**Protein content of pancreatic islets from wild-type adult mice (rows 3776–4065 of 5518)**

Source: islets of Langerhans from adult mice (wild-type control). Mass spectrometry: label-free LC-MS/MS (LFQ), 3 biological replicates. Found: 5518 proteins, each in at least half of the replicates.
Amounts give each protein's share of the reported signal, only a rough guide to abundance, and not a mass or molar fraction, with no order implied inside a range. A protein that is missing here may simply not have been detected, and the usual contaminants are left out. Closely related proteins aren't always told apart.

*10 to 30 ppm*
• Alg9
• Amfr
• Ano6
• Anxa13
• Ash2l
• Atp8b1
• Baiap2
• Bbs7
• Bcat1
• Becn1
• Bptf
• Brd2
• Ca4
• Camsap1
• Ccdc134
• Cd151
• Celf1
• Cggbp1
• Coa6
• Col4a1
• Commd2
• Cryab
• Cwc27
• Cyb5d2
• D17h6s53e
• Dab2
• Dcaf7
• Ddx19a
• Ddx41
• Dffa
• Dock9
• Dpf2
• Emc2
• Emc7
• Enpp4
• Esam
• Fam174b
• Fam83h
• Flot1
• Fsd1l
• Ftsj3
• Galc
• Ggt7
• Gla
• Glmn
• Gpx4
• Grsf1
• Hars2
• Hddc2
• Hdhd5
• Hmg20a
• Ifi47
• Il1r1
• Ints6
• Itsn2
• Kdm1a
• Lama5
• Lars2
• Lrrc1
• Maea
• Mapkapk2
• Mbd3
• Mepce
• Mink1
• Mms19
• Mphosph10
• Mphosph8
• Mrm3
• Mrpl54
• Mtcl2
• Mtx3
• Necap2
• Nmi
• Nol4
• Nup210
• Nup37
• Nup58
• Nup85
• Nvl
• Osbpl10
• Pabir1
• Paf1
• Pde2a
• Pdpk1
• Pdxp
• Phyh
• Pigk
• Plcb4
• Plcg1
• Plekha1
• Plekha5
• Plscr1
• Ptgis
• Ptp4a2/Ptp4a1
• Rapgef4
• Rcor1
• Riox2
• Rnf31
• Rpia
• Rprd2
• Rrs1
• Sbno1
• Scaf1
• Scamp4
• Sdsl
• Serinc1
• Serpinc1
• Sgsm2
• Slain2
• Slc7a2
• Snap91
• Snrpb/Snrpn
• Sparc
• Spryd4
• Stx17
• Sugp1
• Swi5
• Syn2
• Syt2
• Tbc1d13
• Tcn2
• Tmcc3
• Tmem260
• Tom1l1
• Tsc2
• Tubgcp2
• Ube2g1
• Ube2q1
• Ubqln4
• Ubr1
• Unc119b
• Upf2
• Upf3b
• Usp30
• Virma
• Wac
• Wars2
• Wdr33
• Wdr5
• Wls
• Xylb
• Yrdc
• Zc3h18
• Zfand6
• Znf830

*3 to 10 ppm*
• Adgrg1
• Agap3
• Arl6
• Armt1
• Atp2c1
• Atraid
• B4galt1
• Bex2
• Borcs8
• Brix1
• Card19
• Cd59a
• Cfap20
• Chic1
• Chst11
• Cnot10
• Crat
• Ctbs
• Cuzd1
• Dapk3
• Ddx27
• Dhrs7b
• Dhx36
• Dnajc24
• Dtymk
• Elac2
• Elavl4/Elavl2
• Emc10
• Eri3
• Erich5
• Fam234b
• Fam50a
• Fcgrt
• Fhit
• Fmo1
• Fn3k
• Fntb
• Frg1
• Fsip2
• Gcnt2
• Golga7
• Gpkow
• Gramd1c
• Gucy1b1
• Hepacam2
• Hmgcs1
• Igkc
• Iigp1
• Inpp5d
• Itga5
• Large2
• Lpl
• Lrrc58
• Lsg1
• Lsm3
• Mapk8ip3
• Med25
• Mettl16
• Mob4
• Mrpl16
• Mrpl37
• Mrps5
• Mrps7
• Mta1
• Myl12a
• Nedd4l
• Nf1
• Nfkb2
• Nif3l1
• Nkx6-1
• Nrbp1
• Nudt12
• Nudt18
• Nup107
• Oplah
• Pank4
• Pcif1
• Pcmtd1
• Pdk1
• Pdlim3
• Pef1
• Pes1
• Pex6
• Pgcka1
• Pik3c2a
• Pja1
• Pkib
• Plcg2
• Plcl2
• Polr2i
• Ppp1r12b
• Ppp1r14a
• Prkce
• Ptcd3
• Ptprf
• Pum3
• Rab12
• Rab24
• Rab6b
• Rab9b
• Ranbp9
• Rbbp5
• Rbm28
• Rimbp2
• Ripor1
• Rpl7l1
• Rpp30
• Rps6kb1
• Rrp12
• Sap30bp
• Sco1
• Sde2
• Sdk2
• Septin6
• Sft2d3
• Sgtb
• Sh3bgrl2
• Slc16a10
• Slc4a1ap
• Smyd5
• Spg7
• Sphk2
• Stard5
• Strbp
• Synm
• Tap1
• Tbc1d10b
• Tbc1d5
• Thoc5
• Tmem222
• Tmem245
• Tmub1
• Tpmt
• Tradd
• Trappc4
• Trmt5
• Ttc39a
• Ube2a
• Ube4a
• Vps13a
• Wdr36
• Wipf2
• Ythdf2
• Znf22
• Znf516